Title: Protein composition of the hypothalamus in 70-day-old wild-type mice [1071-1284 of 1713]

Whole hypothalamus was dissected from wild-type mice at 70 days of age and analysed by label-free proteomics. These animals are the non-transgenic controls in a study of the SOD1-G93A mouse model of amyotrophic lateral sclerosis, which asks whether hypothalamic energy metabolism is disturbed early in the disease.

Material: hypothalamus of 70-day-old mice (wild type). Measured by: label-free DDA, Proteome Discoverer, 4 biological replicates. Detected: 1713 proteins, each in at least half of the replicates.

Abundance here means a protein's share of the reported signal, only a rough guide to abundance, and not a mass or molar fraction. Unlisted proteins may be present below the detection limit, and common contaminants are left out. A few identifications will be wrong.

Rank	Gene	Description	Amount (ppm)
1071	Me2	NAD-dependent malic enzyme, mitochondrial	83
1072	Pgls	6-phosphogluconolactonase	83
1073	Cst3	Cystatin-C	83
1074	Strap	Serine-threonine kinase receptor-associated protein	83
1075	Erc2	ERC protein 2	83
1076	Gmps	GMP synthase [glutamine-hydrolyzing]	83
1077	Lrpprc	Leucine-rich PPR motif-containing protein, mitochondrial	83
1078	Dync1i2	Cytoplasmic dynein 1 intermediate chain 2	82
1079	Rpl26	Large ribosomal subunit protein uL24	82
1080	Stx7	Syntaxin-7	82
1081	Comtd1	Catechol O-methyltransferase domain-containing protein 1	82
1082	Dnpep	Aspartyl aminopeptidase	82
1083	Cul2	Cullin-2	82
1084	Dusp3	Dual specificity protein phosphatase 3	81
1085	Rab21	Ras-related protein Rab-21	81
1086	Gpx4	Phospholipid hydroperoxide glutathione peroxidase GPX4	81
1087	Prpsap2	Phosphoribosyl pyrophosphate synthase-associated protein 2	81
1088	Rps4x	Small ribosomal subunit protein eS4	81
1089	Cops5	COP9 signalosome complex subunit 5	81
1090	Txnrd1	Thioredoxin reductase 1, cytoplasmic	81
1091	Rpl13a	Large ribosomal subunit protein uL13	81
1092	Slc16a1	Monocarboxylate transporter 1	80
1093	Fkbp2	Peptidyl-prolyl cis-trans isomerase FKBP2	80
1094	Rpl24	Large ribosomal subunit protein eL24	80
1095	Slc4a1	Band 3 anion transport protein	80
1096	Rgs7	Regulator of G-protein signaling 7	80
1097	Acot9	Acyl-coenzyme A thioesterase 9, mitochondrial	80
1098	Ube2k	Ubiquitin-conjugating enzyme E2 K	80
1099	Itpa	Inosine triphosphate pyrophosphatase	80
1100	Nono	Non-POU domain-containing octamer-binding protein	79
1101	Fkbp3	Peptidyl-prolyl cis-trans isomerase FKBP3	79
1102	Svip	Small VCP/p97-interacting protein	79
1103	Serpina3g	Serine protease inhibitor A3G	79
1104	Rap1gap	Rap1 GTPase-activating protein 1	79
1105	Ap3d1	AP-3 complex subunit delta-1	79
1106	Csnk2a1	Casein kinase II subunit alpha	78
1107	Serpina1a	Alpha-1-antitrypsin 1-1	78
1108	Kiaa0513	Uncharacterized protein KIAA0513	78
1109	Gprin1	G protein-regulated inducer of neurite outgrowth 1	77
1110	Mtnd5	NADH-ubiquinone oxidoreductase chain 5	77
1111	Capn2	Calpain-2 catalytic subunit	77
1112	Rogdi	Protein rogdi homolog	77
1113	Pld3	5'-3' exonuclease PLD3	76
1114	Sdr39u1	Epimerase family protein SDR39U1	76
1115	Chp1	Calcineurin B homologous protein 1	76
1116	M6pr	Cation-dependent mannose-6-phosphate receptor	76
1117	Pde2a	cGMP-dependent 3',5'-cyclic phosphodiesterase	76
1118	Ptpn11	Tyrosine-protein phosphatase non-receptor type 11	75
1119	Blvra	Biliverdin reductase A	75
1120	Csnk2b	Casein kinase II subunit beta	75
1121	Iqsec1	IQ motif and SEC7 domain-containing protein 1	74
1122	Arl3	ADP-ribosylation factor-like protein 3	74
1123	Pfdn6	Prefoldin subunit 6	74
1124	Pip4k2a	Phosphatidylinositol 5-phosphate 4-kinase type-2 alpha	74
1125	Arfip2	Arfaptin-2	74
1126	Nt5dc3	5'-nucleotidase domain-containing protein 3	74
1127	Acadm	Medium-chain specific acyl-CoA dehydrogenase, mitochondrial	74
1128	Sik3	Serine/threonine-protein kinase SIK3	73
1129	Slc25a25	Mitochondrial adenyl nucleotide antiporter SLC25A25	73
1130	Kgd4	Alpha-ketoglutarate dehydrogenase component 4	73
1131	Gsk3b	Glycogen synthase kinase-3 beta	73
1132	Ptprn	Receptor-type tyrosine-protein phosphatase-like N	73
1133	Tln2	Talin-2	73
1134	Tmx2	Thioredoxin-related transmembrane protein 2	73
1135	Baiap3	BAI1-associated protein 3	73
1136	Msn	Moesin	72
1137	Serpinb1a	Leukocyte elastase inhibitor A	72
1138	Tpm4	Tropomyosin alpha-4 chain	72
1139	Rab6b	Ras-related protein Rab-6B	72
1140	Armc6	Armadillo repeat-containing protein 6	72
1141	Rpn1	Dolichyl-diphosphooligosaccharide--protein glycosyltransferase subunit 1	71
1142	Ilf2	Interleukin enhancer-binding factor 2	71
1143	Fdps	Farnesyl pyrophosphate synthase	71
1144	Ap2s1	AP-2 complex subunit sigma	71
1145	Nap1l1	Nucleosome assembly protein 1-like 1	70
1146	Tsn	Translin	70
1147	Coro1b	Coronin-1B	70
1148	Hsd17b12	Very-long-chain 3-oxoacyl-CoA reductase	70
1149	Fubp1	Far upstream element-binding protein 1	70
1150	Trim2	Tripartite motif-containing protein 2	70
1151	Ampd2	AMP deaminase 2	70
1152	Eif2s3x	Eukaryotic translation initiation factor 2 subunit 3, X-linked	69
1153	Atxn10	Ataxin-10	69
1154	Iscu	Iron-sulfur cluster assembly enzyme ISCU	69
1155	Ahi1	Jouberin	69
1156	Rheb	GTP-binding protein Rheb	69
1157	Lrrc59	Leucine-rich repeat-containing protein 59	69
1158	Vcl	Vinculin	69
1159	Lypla1	Acyl-protein thioesterase 1	69
1160	Dmxl2	DmX-like protein 2	68
1161	Dlg2	Disks large homolog 2	68
1162	Rps7	Small ribosomal subunit protein eS7	68
1163	Serpina3k	Serine protease inhibitor A3K	68
1164	Tmed10	Transmembrane emp24 domain-containing protein 10	68
1165	Psmc6	26S proteasome regulatory subunit 10B	67
1166	Dclk2	Serine/threonine-protein kinase DCLK2	67
1167	Cryz	Quinone oxidoreductase	67
1168	Eps15l1	Epidermal growth factor receptor substrate 15-like 1	67
1169	Slc12a2	Solute carrier family 12 member 2	67
1170	Git1	ARF GTPase-activating protein GIT1	67
1171	Kif21a	Kinesin-like protein KIF21A	66
1172	Rap1b	Ras-related protein Rap-1b	66
1173	Q8C3W1	Uncharacterized protein C1orf198 homolog	66
1174	Acot1	Acyl-coenzyme A thioesterase 1	66
1175	Rpl10a	Large ribosomal subunit protein uL1	66
1176	Thop1	Thimet oligopeptidase	66
1177	Hnrnpul2	Heterogeneous nuclear ribonucleoprotein U-like protein 2	66
1178	Psmc5	26S proteasome regulatory subunit 8	66
1179	Plcb1	1-phosphatidylinositol 4,5-bisphosphate phosphodiesterase beta-1	66
1180	Bcap31	B-cell receptor-associated protein 31	66
1181	Rpl27	Large ribosomal subunit protein eL27	65
1182	Acyp1	Acylphosphatase-1	65
1183	Cdh13	Cadherin-13	65
1184	Lamp1	Lysosome-associated membrane glycoprotein 1	65
1185	Alg2	Alpha-1,3/1,6-mannosyltransferase ALG2	65
1186	Wars1	Tryptophan--tRNA ligase, cytoplasmic	64
1187	Mpi	Mannose-6-phosphate isomerase	64
1188	Dbnl	Drebrin-like protein	64
1189	Ctnna1	Catenin alpha-1	64
1190	Gnl1	Guanine nucleotide-binding protein-like 1	64
1191	Inpp1	Inositol polyphosphate 1-phosphatase	64
1192	Epdr1	Mammalian ependymin-related protein 1	64
1193	Cops2	COP9 signalosome complex subunit 2	64
1194	Psma2	Proteasome subunit alpha type-2	64
1195	Pak2	Serine/threonine-protein kinase PAK 2	64
1196	Rack1	Small ribosomal subunit protein RACK1	64
1197	Aldh1b1	Aldehyde dehydrogenase X, mitochondrial	64
1198	Ces1c	Carboxylesterase 1C	63
1199	Phactr1	Phosphatase and actin regulator 1	63
1200	Denr	Density-regulated protein	63
1201	Psmd8	26S proteasome non-ATPase regulatory subunit 8	63
1202	Acad9	Complex I assembly factor ACAD9, mitochondrial	63
1203	Nova2	RNA-binding protein Nova-2	63
1204	Fam136a	Protein FAM136A	63
1205	Gsr	Glutathione reductase, mitochondrial	63
1206	Rhot1	Mitochondrial Rho GTPase 1	63
1207	Ogt	UDP-N-acetylglucosamine--peptide N-acetylglucosaminyltransferase 110 kDa subunit	63
1208	Cacna2d1	Voltage-dependent calcium channel subunit alpha-2/delta-1	62
1209	Trim28	Transcription intermediary factor 1-beta	62
1210	Ppm1f	Protein phosphatase 1F	62
1211	Hpx	Hemopexin	62
1212	Psmc3	26S proteasome regulatory subunit 6A	62
1213	Rap2c	Ras-related protein Rap-2c	62
1214	Blvrb	Flavin reductase (NADPH)	62
1215	Lancl1	Glutathione S-transferase LANCL1	62
1216	Ap1g1	AP-1 complex subunit gamma-1	61
1217	Nudt10	Diphosphoinositol polyphosphate phosphohydrolase 3-alpha	61
1218	Mrpl12	Large ribosomal subunit protein bL12m	61
1219	Aspa	Aspartoacylase	61
1220	Agap3	Arf-GAP with GTPase, ANK repeat and PH domain-containing protein 3	61
1221	Hdgf	Hepatoma-derived growth factor	61
1222	Clpp	ATP-dependent Clp protease proteolytic subunit, mitochondrial	61
1223	Prkce	Protein kinase C epsilon type	61
1224	Cask	Peripheral plasma membrane protein CASK	61
1225	Rplp1	Large ribosomal subunit protein P1	61
1226	Ap1m1	AP-1 complex subunit mu-1	61
1227	Gng3	Guanine nucleotide-binding protein G(I)/G(S)/G(O) subunit gamma-3	60
1228	Gnb5	Guanine nucleotide-binding protein subunit beta-5	60
1229	Ppa2	Inorganic pyrophosphatase 2, mitochondrial	60
1230	Pclo	Protein piccolo	60
1231	Abi2	Abl interactor 2	60
1232	Sar1b	Small COPII coat GTPase SAR1B	60
1233	Wasl	Actin nucleation-promoting factor WASL	60
1234	Picalm	Phosphatidylinositol-binding clathrin assembly protein	60
1235	Purb	Transcriptional regulator protein Pur-beta	60
1236	Snrpd2	Small nuclear ribonucleoprotein Sm D2	60
1237	Ube2o	(E3-independent) E2 ubiquitin-conjugating enzyme UBE2O	60
1238	Ddost	Dolichyl-diphosphooligosaccharide--protein glycosyltransferase 48 kDa subunit	60
1239	Mtcl3	Microtubule cross-linking factor 3	59
1240	Gsk3a	Glycogen synthase kinase-3 alpha	59
1241	Klc1	Kinesin light chain 1	59
1242	Wasf1	Actin-binding protein WASF1	59
1243	Psmd11	26S proteasome non-ATPase regulatory subunit 11	59
1244	Ap3b2	AP-3 complex subunit beta-2	59
1245	Hnrnpa0	Heterogeneous nuclear ribonucleoprotein A0	59
1246	Nfu1	NFU1 iron-sulfur cluster scaffold homolog, mitochondrial	58
1247	Hgs	Hepatocyte growth factor-regulated tyrosine kinase substrate	58
1248	Gdap1l1	Ganglioside-induced differentiation-associated protein 1-like 1	58
1249	Mat2a	S-adenosylmethionine synthase isoform type-2	58
1250	Cops7a	COP9 signalosome complex subunit 7a	57
1251	Sgsm1	Small G protein signaling modulator 1	57
1252	Guk1	Guanylate kinase	57
1253	H1-2	Histone H1.2	57
1254	Psmd4	26S proteasome non-ATPase regulatory subunit 4	57
1255	Map7d2	MAP7 domain-containing protein 2	57
1256	Wasf3	Actin-binding protein WASF3	57
1257	Prkar1b	cAMP-dependent protein kinase type I-beta regulatory subunit	57
1258	Farp1	FERM, ARHGEF and pleckstrin domain-containing protein 1	57
1259	Mthfd1	C-1-tetrahydrofolate synthase, cytoplasmic	57
1260	Clic4	Chloride intracellular channel protein 4	57
1261	Twf1	Twinfilin-1	57
1262	Cdh2	Cadherin-2	57
1263	Oscp1	Protein OSCP1	57
1264	Mecp2	Methyl-CpG-binding protein 2	57
1265	Rbmx	RNA-binding motif protein, X chromosome	56
1266	Penk	Proenkephalin-A	56
1267	Gh1	Somatotropin	56
1268	Serpinb6	Serpin B6	56
1269	Rbbp4	Histone-binding protein RBBP4	56
1270	Pmch	Pro-MCH	55
1271	Tbca	Tubulin-specific chaperone A	55
1272	Pdcd10	Programmed cell death protein 10	55
1273	Pip5k1c	Phosphatidylinositol 4-phosphate 5-kinase type-1 gamma	55
1274	Cd82	CD82 antigen	55
1275	Anxa3	Annexin A3	55
1276	Sdhc	Succinate dehydrogenase cytochrome b560 subunit, mitochondrial	55
1277	Crk	Adapter molecule crk	55
1278	Ppfia3	Liprin-alpha-3	55
1279	Eif3j2	Eukaryotic translation initiation factor 3 subunit J-B	55
1280	Elavl2	ELAV-like protein 2	55
1281	Fam98b	Protein FAM98B	54
1282	Cul5	Cullin-5	54
1283	Cops6	COP9 signalosome complex subunit 6	54
1284	Farsb	Phenylalanine--tRNA ligase beta subunit	54